# Homo sapiens Myeloid differentiation primary response protein MyD88 (MYD88) (entries 1 to 216 of 433)

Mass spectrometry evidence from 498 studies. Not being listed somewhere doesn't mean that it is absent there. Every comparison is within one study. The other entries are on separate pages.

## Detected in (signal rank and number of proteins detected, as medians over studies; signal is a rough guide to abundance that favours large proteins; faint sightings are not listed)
* skin organoid epidermis [rank 1300 of 7100 (1 study)]
* SEM cells [rank 1500 of 8100 (1 study)]
* bronchoalveolar lavage fluid [rank 1400 of 4600 (1 study)]
* limbal epithelial stem cells [rank 1300 of 4100 (1 study)]
* IMR-90 cells [rank 1800 of 7500 (1 study)]
* luminal progenitor cells [rank 1700 of 5800 (1 study)]
* 1321N1 cells [rank 2500 of 11000 (1 study)]
* prostate cancer organoids [rank 2000 of 7100 (1 study)]
* vertebra bone marrow [rank 1800 of 5400 (1 study)]
* lymphoma cell lines [rank 2400 of 9100 (1 study)]
* placenta barrier model [rank 2200 of 7000 (1 study)]
* HFFF-TERT fibroblasts (Homo sapiens with human cytomegalovirus) [rank 2100 of 5800 (1 study)]
* EBC-1 cells [rank 2300 of 7100 (1 study)]
* T24 cells [rank 2500 of 7700 (2 studies, 2000 to 3000)]
* microglia [rank 2500 of 7200 (1 study)]
* lentoid bodies [rank 2700 of 8700 (1 study)]
* foreskin fibroblasts [rank 2500 of 7200 (1 study)]
* JJN-3 cells [rank 2700 of 8400 (1 study)]
* OCI-Ly1 cells [rank 2600 of 7900 (1 study)]
* Ramos cells [rank 2400 of 6600 (3 studies, 2000 to 3500)]
* Huh7 cells [rank 3000 of 9800 (3 studies, 3000 to 3500)]
* BJ fibroblasts [rank 1500 of 2500 (1 study)]
* NCI-H929 cells [rank 2800 of 8500 (1 study)]
* LX-2 cells [rank 2700 of 7300 (2 studies, 2600 to 2700)]
* HFF-1 cells [rank 2500 of 6500 (2 studies, 2400 to 2600)]
* neutrophils [rank 2000 of 4100 (2 studies, 1900 to 2200)]
* organotypic epidermis [rank 2600 of 6700 (1 study)]
* blood neutrophils [rank 2100 of 4200 (4 studies, 1700 to 2900)]
* H1792 cells [rank 1700 of 2900 (1 study)]
* pelvis [rank 2400 of 5400 (1 study)]
* LS180 cells [rank 3400 of 11000 (1 study)]
* KGN cells [rank 2200 of 4600 (2 studies, 1900 to 2500)]
* SW1990 cells [rank 2700 of 7000 (1 study)]
* intermediate monocytes [rank 2100 of 4100 (1 study)]
* jejunal mucosa [rank 2700 of 6400 (1 study)]
* glioma stem cells [rank 3100 of 8500 (2 studies, 2800 to 3300)]
* BT40 cells [rank 2300 of 4600 (1 study)]
* brain microvascular endothelial cells [rank 2400 of 4900 (5 studies, 1800 to 2700)]
* SK-MEL-28 cells [rank 3500 of 11000 (1 study)]
* dermal fibroblasts [rank 2600 of 5800 (5 studies, 1400 to 3300)]
* NB1 cells [rank 3100 of 8300 (2 studies, 2900 to 3300)]
* iPSC-derived dopaminergic neurons [rank 3200 of 8800 (1 study)]
* endothelial cells [rank 2300 of 4300 (1 study)]
* blood outgrowth endothelial cells [rank 3200 of 8300 (1 study)]
* head and neck squamous cell carcinoma tumor [rank 3300 of 9200 (1 study)]
* mesenchymal stem cells [rank 2900 of 6800 (3 studies, 1000 to 3600)]
* prostate cancer cells [rank 3400 of 9600 (1 study)]
* WI-38 cells [rank 1800 of 2500 (1 study)]
* BT-20 cells [rank 3200 of 8100 (1 study)]
* monocyte-derived macrophages [rank 2700 of 5700 (4 studies, 2300 to 3000)]
* macrophages [rank 2200 of 3900 (1 study)]
* pancreas [rank 2800 of 6200 (3 studies, 2700 to 3100)]
* dermal lymphatic endothelial cells [rank 2400 of 4600 (1 study)]
* pelvis bone marrow [rank 2700 of 5500 (1 study)]
* jejunal enteroids [rank 3000 of 6700 (1 study)]
* tear fluid [rank 2000 of 3200 (2 studies, 1800 to 2300)]
* prostate tumor orthograft (Homo sapiens with Mus musculus) [rank 1900 of 2700 (1 study)]
* memory T cells [rank 2700 of 5500 (1 study)]
* skull bone marrow [rank 2400 of 4300 (1 study)]
* vertebra [rank 2700 of 5700 (1 study)]
* GSC456 glioblastoma stem cells [rank 3000 of 7000 (1 study)]
* iPSC-derived microglia [rank 3000 of 6700 (2 studies, 2800 to 3100)]
* monocytes [rank 2300 of 3900 (1 study)]
* CD3+ T cells [rank 2000 of 3100 (1 study)]
* HepG2 cells [rank 3200 of 7800 (12 studies, middle half 3000 to 4200)]
* regulatory T cells [rank 2000 of 3100 (1 study)]
* SK-N-BE(2) cells [rank 3200 of 7600 (1 study)]
* peripheral blood mononuclear cells [rank 2800 of 5900 (3 studies, 2300 to 2900)]
* U1 cells (Homo sapiens with Human immunodeficiency virus 1) [rank 2900 of 6400 (1 study)]
* T cells [rank 2600 of 5100 (3 studies, 2300 to 2900)]
* lung endothelial cells [rank 3400 of 8500 (1 study)]
* melanoma [rank 3100 of 7300 (3 studies, 3000 to 3300)]
* AML blasts [rank 2800 of 5800 (2 studies, 2300 to 3300)]
* CD4+CCR6+ T cells [rank 2600 of 5000 (1 study)]
* T-ALL cells [rank 3200 of 7500 (1 study)]
* cardiac endothelial cells [rank 3400 of 8400 (1 study)]
* intestinal organoid monolayers (Homo sapiens with microbial community) [rank 3000 of 6300 (1 study)]
* conventional CD4+ T cells [rank 2000 of 3000 (1 study)]
* epidermis of skin equivalent [rank 2300 of 3700 (1 study)]
* PSN1 cells [rank 3500 of 8900 (1 study)]
* brain endothelial cells [rank 3400 of 8500 (1 study)]
* primary hepatocytes [rank 2800 of 5400 (2 studies, 2600 to 3000)]
* liver spheroids [rank 2900 of 5900 (1 study)]
* liver endothelial cells [rank 3500 of 8400 (1 study)]
* iPSC-derived macrophages [rank 2700 of 5300 (3 studies, 2300 to 2800)]
* A549 cells (Homo sapiens with Influenza A virus) [rank 3200 of 7100 (4 studies, 2400 to 5100)]
* trophectoderm stem cells [rank 2100 of 3000 (1 study)]
* HUVEC [rank 3100 of 6500 (5 studies, 2200 to 3500)]
* HUVEC-CS cells [rank 2900 of 5900 (1 study)]
* hESC-derived organoids [rank 3200 of 7200 (1 study)]
* HAP1 cells [rank 3200 of 7100 (9 studies, middle half 2400 to 3400)]
* low-density neutrophils [rank 2200 of 3200 (1 study)]
* mobilized peripheral blood CD34+ cells [rank 3500 of 8300 (1 study)]
* TIG-3 cells [rank 3100 of 6700 (1 study)]
* aortic endothelial cells [rank 3600 of 8600 (1 study)]
* MDA-MB-231 cells [rank 3000 of 6300 (16 studies, middle half 2200 to 3800)]
* THP-1 cells (Homo sapiens with Mycobacterium marinum) [rank 2100 of 3100 (1 study)]
* VL-17A cells [rank 3000 of 6100 (1 study)]
* Ewing sarcoma xenograft tumors (Homo sapiens with Mus musculus) [rank 2900 of 5600 (1 study)]
* rectal cancer [rank 2500 of 4000 (1 study)]
* jejunal enterocytes [rank 3000 of 6200 (1 study)]
* blood platelets [rank 2500 of 4100 (1 study)]
* MOLM-13 cells [rank 3400 of 7600 (2 studies, 3300 to 3400)]
* DLD-1 cells [rank 3700 of 8900 (3 studies, 3400 to 3900)]
* cardiac organoids [rank 3200 of 6600 (1 study)]
* Jurkat cells [rank 3200 of 6800 (11 studies, middle half 2900 to 3900)]
* LOUCY cells [rank 2400 of 3600 (1 study)]
* LM2 cells [rank 3400 of 7400 (1 study)]
* kidney endothelial cells [rank 3600 of 8500 (1 study)]
* subcutaneous adipose tissue [rank 2700 of 4800 (2 studies, 2400 to 3000)]
* mature monocyte-derived dendritic cells (Homo sapiens with human herpesvirus 1) [rank 2400 of 3800 (1 study)]
* leukemic stem/progenitor cells [rank 3500 of 7800 (1 study)]
* stem cell-derived cardiomyocyte aggregates [rank 2500 of 4000 (1 study)]
* NALM-6 cells [rank 3600 of 8100 (1 study)]
* PC-3 cells [rank 3400 of 7500 (5 studies, 2600 to 4200)]
* AGS cells [rank 2900 of 5300 (3 studies, 2700 to 3300)]
* tumor pericytes [rank 2900 of 5600 (1 study)]
* synovial fibroblasts [rank 3100 of 6000 (1 study)]
* SK-BR-3 cells [rank 3000 of 5700 (2 studies, 2500 to 3500)]
* RPTEC/TERT1 cells [rank 2500 of 4000 (1 study)]
* meibomian gland carcinoma cells [rank 2400 of 3800 (1 study)]
* iPSC-derived neurons [rank 3600 of 8100 (3 studies, 2200 to 4100)]
* colon organoids [rank 3400 of 7500 (1 study)]
* low-grade serous ovarian cancer cells [rank 2300 of 3400 (1 study)]
* cultured adipocytes [rank 3100 of 6000 (1 study)]
* SaOS-2 cells [rank 3300 of 7000 (1 study)]
* hepatocyte spheroids [rank 2400 of 3700 (1 study)]
* colorectal tumor [rank 4000 of 10000 (1 study)]
* skull [rank 2900 of 5100 (1 study)]
* NCI-H292 cells [rank 3100 of 6000 (1 study)]
* pancreatic islets [rank 2800 of 4700 (1 study)]
* keratinocytes [rank 2600 of 4100 (4 studies, 2300 to 2900)]
* nasal epithelium ALI culture (Homo sapiens with Severe acute respiratory syndrome coronavirus 2) [rank 2700 of 4300 (1 study)]
* NCI-H1568 cells [rank 3400 of 7200 (1 study)]
* breast tumor [rank 3000 of 5400 (2 studies, 2000 to 4000)]
* soleus muscle [rank 3100 of 5800 (1 study)]
* oral squamous cell carcinoma [rank 2700 of 4600 (1 study)]
* OCI-AML2 cells [rank 3000 of 5200 (2 studies, 2800 to 3100)]
* bronchial epithelial cells (Homo sapiens with Severe acute respiratory syndrome-related coronavirus) [rank 3000 of 5400 (1 study)]
* endothelial colony forming cells [rank 3700 of 8300 (1 study)]
* naive T cells [rank 3000 of 5400 (1 study)]
* stratum corneum [rank 2400 of 3500 (1 study)]
* skin fibroblasts [rank 3100 of 5700 (3 studies, 2400 to 3600)]
* hepatic stellate cells [rank 3300 of 6400 (1 study)]
* skeletal muscle myotubes [rank 2400 of 3600 (1 study)]
* DU145 cells [rank 3200 of 6000 (1 study)]
* liver sinusoidal endothelial cells [rank 3400 of 6800 (1 study)]
* hepatocytes [rank 2800 of 4800 (4 studies, 2300 to 3500)]
* HFFF2 cells [rank 3400 of 6700 (1 study)]
* CCRF-CEM cells [rank 2500 of 3600 (1 study)]
* U-937 cells [rank 3300 of 6400 (3 studies, 3000 to 3300)]
* AML cells [rank 3100 of 5700 (3 studies, 2800 to 3500)]
* H441 cells [rank 3600 of 7600 (3 studies, 1400 to 4100)]
* K562 cells [rank 3400 of 6900 (15 studies, middle half 3200 to 4000)]
* MCF10A cells [rank 3500 of 7300 (4 studies, 3300 to 3900)]
* lung [rank 4100 of 9800 (2 studies, 3900 to 4300)]
* MOLT-4 cells [rank 3100 of 5600 (2 studies, 2100 to 4100)]
* mature monocyte-derived dendritic cells (Homo sapiens with human herpesvirus 2) [rank 2600 of 3800 (1 study)]
* iPSC-derived myoblasts [rank 3200 of 5700 (1 study)]
* bronchial epithelial cells (Homo sapiens with Severe acute respiratory syndrome coronavirus 2) [rank 3100 of 5400 (1 study)]
* RS4;11 cells [rank 3200 of 5800 (1 study)]
* A549 cells [rank 3600 of 7300 (16 studies, middle half 3200 to 4000)]
* 143B cells [rank 2800 of 4500 (1 study)]
* bone marrow mesenchymal stromal cells [rank 3200 of 5800 (1 study)]
* exocrine pancreas parenchyma [rank 3200 of 5900 (1 study)]
* nasal epithelium ALI culture [rank 2800 of 4300 (1 study)]
* LS1034 cells [rank 3800 of 7900 (1 study)]
* dermal microvascular endothelial cells [rank 3500 of 6700 (2 studies, 2600 to 4400)]
* colon goblet cells [rank 3500 of 6800 (1 study)]
* OCI-AML3 cells [rank 2800 of 4300 (3 studies, 2200 to 3600)]
* OVCAR-8 cells [rank 3500 of 6600 (1 study)]
* HaCaT cells [rank 3900 of 8400 (3 studies, 3100 to 4000)]
* SD-1 cells [rank 3200 of 5700 (1 study)]
* KG-1a cells [rank 3300 of 6000 (1 study)]
* Mono-Mac-6 cells [rank 3300 of 6000 (1 study)]
* sperm [rank 3500 of 6800 (2 studies, 2800 to 4300)]
* HL-60 cells [rank 3200 of 5600 (2 studies)]
* HPAC cells [rank 3400 of 6100 (1 study)]
* THP-1 cells (Homo sapiens with Semliki Forest virus) [rank 3000 of 4900 (1 study)]
* mature monocyte-derived dendritic cells [rank 2600 of 3800 (1 study)]
* OPM-2 cells [rank 3900 of 8100 (1 study)]
* A1847 cells [rank 2900 of 4400 (1 study)]
* RKO cells [rank 3500 of 6500 (6 studies, 2200 to 3700)]
* bronchial epithelial cells [rank 3200 of 5500 (1 study)]
* THP-1 cells [rank 3400 of 6100 (6 studies, 2600 to 4100)]
* iPSC-derived endothelial cells [rank 3600 of 6700 (1 study)]
* MAST109 cells [rank 4100 of 8700 (1 study)]
* SW480 cells [rank 3800 of 7400 (6 studies, 2400 to 4700)]
* transplanted colon organoids [rank 3000 of 4700 (1 study)]
* Kasumi-1 cells [rank 2800 of 4200 (3 studies, 1700 to 3400)]
* induced pluripotent stem cells [rank 3900 of 7800 (11 studies, middle half 3500 to 4100)]
* MCF-7 cells [rank 3700 of 7300 (10 studies, middle half 3200 to 3900)]
* iPSC-derived midbrain dopaminergic neurons [rank 3600 of 6800 (2 studies, 3200 to 4000)]
* carotid atherosclerotic plaque [rank 2900 of 4400 (1 study)]
* HT-29 cells [rank 4200 of 9100 (3 studies, 3600 to 4400)]
* ovarian tumor [rank 3800 of 7300 (3 studies, 3300 to 3900)]
* A-498 cells [rank 3800 of 7400 (1 study)]
* coronary artery endothelial cells [rank 3000 of 4800 (2 studies, 2800 to 3300)]
* MM.1S cells [rank 3700 of 6800 (5 studies, 3000 to 4700)]
* MDA-MB-468 cells [rank 3600 of 6700 (3 studies, 3500 to 4200)]
* OKF6/TERT1 cells [rank 2800 of 4100 (1 study)]
* A375 cells [rank 3700 of 7100 (6 studies, 3300 to 4900)]
* KG-1 cells [rank 3500 of 6000 (1 study)]
* KCNR cells [rank 4200 of 8700 (1 study)]
* OE33 cells [rank 3300 of 5500 (1 study)]
* BJ-5ta cells [rank 3600 of 6400 (1 study)]
* U-87 MG cells [rank 4000 of 7900 (2 studies, 3400 to 4500)]
* articular chondrocytes [rank 3800 of 7200 (1 study)]
* bone marrow mesenchymal stem cells [rank 3700 of 7100 (1 study)]
* PL-21 cells [rank 3400 of 5700 (1 study)]
* A549-ACE2 cells (Homo sapiens with Severe acute respiratory syndrome coronavirus 2) [rank 3600 of 6300 (1 study)]
* AsPC-1 cells [rank 3700 of 6700 (1 study)]
* WM239A cells [rank 3800 of 7200 (1 study)]
* dental pulp stem cells [rank 3000 of 4400 (1 study)]
* aortic smooth muscle cells [rank 3300 of 5300 (1 study)]
* MV4-11 cells [rank 3800 of 7000 (4 studies, 3000 to 4600)]